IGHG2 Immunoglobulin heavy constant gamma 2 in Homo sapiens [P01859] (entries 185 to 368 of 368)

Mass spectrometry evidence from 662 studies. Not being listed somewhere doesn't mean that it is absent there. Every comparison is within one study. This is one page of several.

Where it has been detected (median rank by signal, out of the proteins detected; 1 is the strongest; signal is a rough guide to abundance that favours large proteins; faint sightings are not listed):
- sperm	no. 610 of 3100 (4 studies, 510 to 4800)
- sensorimotor cortex	no. 640 of 3200 (1 study)
- ileal surface epithelium	no. 370 of 1100 (1 study)
- brain	no. 770 of 4500 (4 studies, 240 to 1500)
- skeletal muscle interstitial fluid	no. 230 of 380 (1 study)
- skeletal muscle fibers	no. 540 of 2200 (7 studies, 130 to 670)
- tear fluid and conjunctival cells	no. 400 of 1100 (1 study)
- glomerulus	no. 490 of 1600 (6 studies, 230 to 820)
- platelets	no. 720 of 3500 (5 studies, 95 to 1200)
- craniopharyngioma	no. 730 of 3600 (1 study)
- middle temporal gyrus	no. 710 of 3200 (1 study)
- chorionic villi	no. 420 of 1100 (2 studies, 69 to 780)
- coronary artery	no. 380 of 880 (1 study)
- hippocampus	no. 860 of 4100 (3 studies, 630 to 1200)
- glioblastoma tumor	no. 760 of 3100 (1 study)
- medulloblastoma tumor	no. 1200 of 8300 (1 study)
- memory T cells	no. 1000 of 5500 (1 study)
- white matter	no. 760 of 3100 (4 studies, 390 to 1200)
- motor cortex	no. 780 of 3000 (1 study)
- kidney tubules	no. 1000 of 5000 (1 study)
- kidney	no. 750 of 2700 (10 studies, middle half 220 to 1200)
- amygdala	no. 600 of 1700 (1 study)
- nucleus pulposus	no. 430 of 830 (1 study)
- pancreatic stroma	no. 1100 of 5300 (1 study)
- blood platelets	no. 670 of 1900 (3 studies, 280 to 2100)
- temporal lobe	no. 940 of 3800 (1 study)
- prefrontal cortex	no. 1100 of 5100 (2 studies, 590 to 1700)
- naive T cells	no. 1200 of 5400 (1 study)
- frontal cortex	no. 980 of 3700 (5 studies, 210 to 1400)
- esophageal epithelium	no. 820 of 2500 (1 study)
- premotor cortex	no. 1000 of 3700 (1 study)
- occipital cortex	no. 1100 of 3800 (1 study)
- intestine	no. 890 of 2400 (2 studies, 37 to 1700)
- olfactory bulb	no. 1000 of 2700 (1 study)
- pancreas	no. 1300 of 4100 (4 studies, 65 to 1500)
- colorectal adenoma	no. 1400 of 5200 (2 studies, 110 to 2800)
- dorsolateral prefrontal cortex	no. 1100 of 2800 (1 study)
- tubulointerstitium	no. 760 of 1300 (1 study)
- small airway	no. 1100 of 2600 (1 study)
- retina	no. 1400 of 4100 (2 studies, 1300 to 1600)
- placental villi (Homo sapiens with Zika virus)	no. 1300 of 3200 (1 study)
- pancreatic islets	no. 1700 of 5200 (2 studies, 300 to 3200)
- cerebral cortex	no. 1900 of 5600 (3 studies, 490 to 2400)
- exocrine pancreas	no. 2100 of 6700 (1 study)
- neutrophils	no. 1500 of 3200 (3 studies, 1400 to 1500)
- metastatic tumor	no. 1200 of 2100 (1 study)
- placental villi	no. 1500 of 3200 (1 study)
- primary hepatocytes	no. 2100 of 5400 (2 studies, 1500 to 2800)
- blood neutrophils	no. 1900 of 4200 (6 studies, 130 to 3500)
- exocrine pancreas parenchyma	no. 1500 of 2500 (1 study)
- peripheral blood mononuclear cells	no. 2500 of 6500 (2 studies, 2300 to 2600)
- bone marrow plasma cells	no. 2400 of 4900 (2 studies, 1400 to 3300)
- Burkitt lymphoma tumor	no. 2500 of 4900 (1 study)
- mobilized peripheral blood CD34+ cells	no. 3300 of 8300 (1 study)
- intermediate monocytes	no. 2500 of 4100 (1 study)
- hepatocytes	no. 2600 of 4100 (3 studies, 2100 to 2800)
- peripheral blood leukemia cells	no. 3100 of 5700 (2 studies, 3100 to 3200)
- leukemic stem/progenitor cells	no. 3700 of 7800 (1 study)
- CD34+ bone marrow cells	no. 2800 of 4100 (1 study)
- acute myeloid leukemia cells	no. 3000 of 4300 (1 study)
- AML blasts	no. 3400 of 5000 (1 study)
- CD4+CCR6- T cells	no. 3500 of 5000 (1 study)
- skin tumor	no. 4300 of 6500 (1 study)
- mesenchymal stem cells	no. 4900 of 7500 (1 study)

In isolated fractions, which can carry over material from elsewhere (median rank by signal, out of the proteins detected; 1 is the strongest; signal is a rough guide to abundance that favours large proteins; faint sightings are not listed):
- blood serum, extracellular vesicles	no. 9 of 580 (2 studies, 6 to 12)
- cerebrospinal fluid, bead-enriched fraction	no. 12 of 880 (1 study)
- ascites, soluble fraction	no. 8 of 380 (1 study)
- amniotic fluid, extracellular vesicles	no. 31 of 3400 (3 studies, 22 to 140)
- bone marrow, extracellular vesicles	no. 18 of 950 (1 study)
- blood serum, extracellular vesicles (Homo sapiens with Mycobacterium tuberculosis)	no. 13 of 390 (1 study)
- kidney machine perfusate, depleted of abundant proteins	no. 18 of 600 (1 study)
- blood plasma, extracellular vesicles	no. 20 of 700 (14 studies, middle half 15 to 34)
- blood plasma, perchloric acid-soluble fraction	no. 20 of 660 (1 study)
- blood serum, pH 3 aqueous phase fraction	no. 9 of 130 (1 study)
- cerebrospinal fluid, extracellular vesicles	no. 31 of 1300 (1 study)
- ascites, extracellular vesicles	no. 35 of 1600 (2 studies, 29 to 41)
- leukocyte- and platelet-rich fibrin, culture medium	no. 28 of 900 (1 study)
- endometrial tumor, extracellular vesicles	no. 30 of 900 (1 study)
- lung, soluble fraction	no. 48 of 2300 (1 study)
- blood serum, pH 7 detergent phase fraction	no. 14 of 170 (1 study)
- blood serum, pH 7 aqueous phase fraction	no. 14 of 170 (1 study)
- blood serum, pH 3 detergent phase fraction	no. 13 of 140 (1 study)
- dermis, salt-extractable matrix	no. 28 of 640 (1 study)
- urine, extracellular vesicles	no. 41 of 1300 (10 studies, middle half 18 to 62)
- placenta, culture medium	no. 27 of 360 (1 study)
- aorta, heparin cation exchange peak	no. 79 of 1900 (1 study)
- platelet-rich fibrin bioink secretome, secretome	no. 21 of 130 (1 study)
- pericardial fluid, depleted of abundant proteins	no. 40 of 380 (1 study)
- aortic valve, core matrisome extract	no. 57 of 740 (1 study)
- breast adipose tissue, extracellular vesicles	no. 110 of 2300 (1 study)
- bronchoalveolar lavage fluid, depleted of abundant proteins	no. 68 of 720 (1 study)
- atherosclerotic plaque, culture medium	no. 56 of 470 (1 study)
- Achilles tendon, interfascicular matrix	no. 26 of 95 (1 study)
- platelets, secretome	no. 120 of 1900 (1 study)
- carotid atherosclerotic plaque, extracellular vesicles	no. 84 of 980 (2 studies, 74 to 95)
- saliva, extracellular vesicles	no. 71 of 660 (3 studies, 14 to 110)
- liver, RIPA-soluble fraction	no. 130 of 2200 (1 study)
- palmar fascia, decellularized extracellular matrix	no. 59 of 430 (1 study)
- blood serum, depleted of abundant proteins	no. 66 of 500 (12 studies, middle half 28 to 86)
- dental calculus, insoluble fraction (microbial community with Homo sapiens)	no. 51 of 290 (1 study)
- anterior tibialis tendon, interfascicular matrix	no. 32 of 110 (1 study)
- aqueous humor, depleted of abundant proteins	no. 71 of 530 (1 study)
- blood plasma, depleted of abundant proteins	no. 88 of 640 (23 studies, middle half 31 to 120)
- platelet releasate, secreted proteins	no. 46 of 170 (1 study)
- lung, insoluble fraction	no. 130 of 1400 (1 study)
- Brodmann area 39 cortex, sarkosyl-insoluble fraction	no. 130 of 1200 (1 study)
- aorta, anion exchange late peak	no. 130 of 1200 (1 study)
- aorta, whole extract	no. 130 of 1200 (1 study)
- blood plasma, bead-enriched proteins	no. 60 of 240 (1 study)
- liver, RIPA-insoluble fraction	no. 150 of 1600 (1 study)
- salivary pellicle, 3-min pellicle	no. 74 of 350 (1 study)
- blood plasma, extracellular vesicles (Homo sapiens with Leishmania infantum)	no. 75 of 300 (1 study)
- red blood cells, membranes	no. 97 of 440 (1 study)
- glomerulus, extracellular matrix-enriched fraction	no. 150 of 1100 (1 study)
- ascites, depleted of abundant proteins	no. 95 of 420 (1 study)
- skin, cellular extract	no. 180 of 1500 (1 study)
- stomach, ultrafiltrate fraction (<10 kDa)	no. 100 of 410 (1 study)
- red blood cells, membrane vesicles	no. 100 of 410 (1 study)
- aorta, anion exchange early peak	no. 200 of 1200 (1 study)
- aortic valve, extracellular vesicles	no. 200 of 900 (1 study)
- liver, S9 fraction	no. 200 of 850 (1 study)
- gastric mucus, mucus	no. 230 of 970 (1 study)
- hemodialysis filter membrane eluate, eluate	no. 240 of 1000 (1 study)
- cingulate gyrus, sarkosyl-insoluble fraction	no. 250 of 1100 (1 study)
- white matter, extracellular vesicles	no. 530 of 3500 (1 study)
- kidney tubulointerstitium, extracellular matrix-enriched fraction	no. 370 of 1500 (1 study)
- retina, lysis buffer extract	no. 680 of 4400 (1 study)
- angular gyrus, sarkosyl-insoluble fraction	no. 890 of 7500 (1 study)
- stomach, ultrafiltrate below 10 kDa	no. 440 of 1700 (1 study)
- substantia nigra, neuromelanin granules	no. 500 of 1800 (1 study)
- brain, sarkosyl-insoluble fraction	no. 590 of 2500 (1 study)
- liver, low-speed pellet	no. 710 of 3600 (1 study)
- frontal cortex, sarkosyl-insoluble fraction	no. 620 of 2100 (1 study)
- liver, microsomes	no. 1000 of 3800 (1 study)
- retina, RIPA buffer extract	no. 1300 of 4600 (1 study)
- metastatic melanoma tissue, extracellular vesicles	no. 1700 of 6000 (1 study)

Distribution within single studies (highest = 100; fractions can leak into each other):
- fractions of blood plasma: extracellular vesicles 100, whole 57, depleted of abundant proteins 1
- gastric tumor stroma 100, gastric tumor tissue immune cells 30, gastric tumor tissue 19
- blood plasma 100, dermal interstitial fluid 58, red blood cells 1

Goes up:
- Crohn's disease affected area vs control [ascending colon biopsies from pediatric patients]: 1.7× (n=32)
- rare dermatological genetic disease patients vs control patients [blood plasma from adult human patients with a rare dermatological genetic disease vs blood plasma from adult human control patients]: 3.1× (n=5)
- inflamed Crohn's disease vs non-IBD control [colon mucosa from surgical resections of humans]: 4.1× (n=8)
- cerebral amyloid angiopathy vs non-demented controls (Braak 0-3) [frontal cortex tissue homogenates from human donors]: 1.5× (n=5)
- non-peripartum cardiomyopathy vs healthy donors [left ventricular myocardium of adult women]: 1.7× (n=4)
- SORD neuropathy vs healthy controls [gastrocnemius muscle biopsies from humans]: 5.5× (n=3)
- early-onset Alzheimer's disease vs age-matched cognitively unimpaired younger controls [post-mortem middle temporal lobe grey matter from human donors]: 3× (n=11)
- late-onset Alzheimer's disease vs age-matched cognitively unimpaired older controls [post-mortem middle temporal lobe grey matter from human donors]: 1.9× (n=31)
- hypospermatogenesis vs obstructive azoospermia with normal spermatogenesis [formalin-fixed paraffin-embedded testis biopsies from men with azoospermia]: 2.4× (n=9)
- Sertoli cell only syndrome vs obstructive azoospermia with normal spermatogenesis [formalin-fixed paraffin-embedded testis biopsies from men with azoospermia]: 3.7× (n=9)
- CKD stage 3 vs healthy controls [urine of adult people]: 5.4× (n=6)
- CKD stage 5 vs healthy controls [urine of adult people]: 4.8× (n=6)
- reconditioning with whole blood vs decellularized [tissue-engineered human veins]: 6.2× (n=15)

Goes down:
- adrenocortical tumour vs normal adrenal tissue [adrenal gland tissue from children]: 1.9× (n=32)
- dilated cardiomyopathy vs healthy controls [blood plasma of adult humans depleted of 14 abundant proteins]: 2.1× (n=25)
- third trimester vs first trimester, unassisted conception [blood plasma of women with a live birth after infertility]: 2.8× (n=4)
- 12 months of age vs 3 months of age [serum from infants in a mother-infant cohort]: 1.5× (n=22)
- triple-negative breast tumor vs matched adjacent non-tumor tissue [surgically resected breast tissue from patients with triple-negative breast cancer]: 3.9× (n=9)
- 1% blood spike-in vs no blood [cerebrospinal fluid from human donors]: 1.9× (n=4)
- primary colorectal carcinoma vs normal adjacent mucosa [colon tissue of patients with metastatic colorectal cancer]: 2.7× (n=4)
- colorectal cancer tumor vs adjacent normal tissue [colon tissue from colorectal cancer patients]: 1.7× (n=45)
- hepatocellular carcinoma tumor vs adjacent non-tumorous liver [immune cell-depleted cell pellets (tumor, hepatocyte and stromal cells) from liver tissue of patients with hepatocellular carcinoma]: 2.1× (n=29)
- lung adenocarcinoma vs matched adjacent normal lung [surgically resected lung tissue from lung adenocarcinoma patients]: 1.7× (n=22)
- large cell neuroendocrine carcinoma vs adenocarcinoma [early-stage non-small cell lung cancer tumours]: 1.3× (n=10)
- formalin-fixed paraffin-embedded vs fresh frozen preservation [WHO grade I meningioma tumour tissue from patients]: 2.5× (n=8)
- Sjögren's disease vs healthy controls [saliva of adult women]: 2.6× (n=19)
- postoperative leakage vs no leakage, day 3 after surgery [postoperative abdominal drain fluid from patients after pancreatic surgery]: 1.7× (n=14)
- two years after bariatric surgery vs before surgery [urine of adults with obesity]: 2× (n=16)

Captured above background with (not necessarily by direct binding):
- streptolysin O pull-down vs GFP pull-down [pooled human plasma affinity-enriched on Strep-Tactin resin with a tagged bait]: 3.1× (n=3, technical repeats)
- streptolysin O pull-down vs GFP pull-down, 10% plasma [pooled human plasma affinity-enriched on Strep-Tactin resin with a tagged bait]: quantified only in SLO 10% (n=3, technical repeats)
- streptolysin O pull-down vs GFP pull-down, 50% plasma [pooled human plasma affinity-enriched on Strep-Tactin resin with a tagged bait]: 3.3× (n=3, technical repeats)
- streptolysin O pull-down vs GFP pull-down, undiluted plasma [pooled human plasma affinity-enriched on Strep-Tactin resin with a tagged bait]: 3.2× (n=3, technical repeats)
- streptolysin O pull-down vs GFP alone, undiluted plasma [Strep-Tactin pull-downs from pooled human blood plasma]: 2.9× (n=3, technical repeats)
- C5a peptidase pull-down vs GFP alone, undiluted plasma [Strep-Tactin pull-downs from pooled human blood plasma]: 2.3× (n=3, technical repeats)
- C5a peptidase pull-down vs GFP alone, plasma diluted to 50% [Strep-Tactin pull-downs from pooled human blood plasma]: 2.2× (n=3, technical repeats)

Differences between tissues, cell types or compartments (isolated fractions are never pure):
- adipocyte-fraction EVs vs stromal vascular fraction EVs [Homo sapiens extracellular vesicles]: 3.9× higher (n=11)
- anion exchange early peak vs protein extract [guanidine-HCl extracts of thoracic aortic aneurysm tissue from patients]: 1.7× lower (n=3)
- EV-rich SEC fraction vs bulk protein SEC fraction [Homo sapiens ascites]: 12× lower (n=12)
- immune-enriched vs tumor-enriched cellular neighborhood [archival FFPE triple-negative breast cancer tissue, laser-microdissected cellular neighborhoods]: 4.8× higher (n=4)
- tumor cell regions vs cancer-associated fibroblast regions [Homo sapiens]: 5.2× lower (n=3)
- stroma vs tumor epithelium [Homo sapiens]: 7.2× higher (n=15)
- red blood cells vs dermal interstitial fluid [Homo sapiens]: 110× lower (n=5)
- skull vs pelvis [Homo sapiens]: 2× higher (n=15)
- tumor cell compartment vs stroma compartment, primary tumor [Homo sapiens]: 4.9× lower (n=12)
- subacromial bursa vs supraspinatus tendon [Homo sapiens]: 2.4× lower (n=7)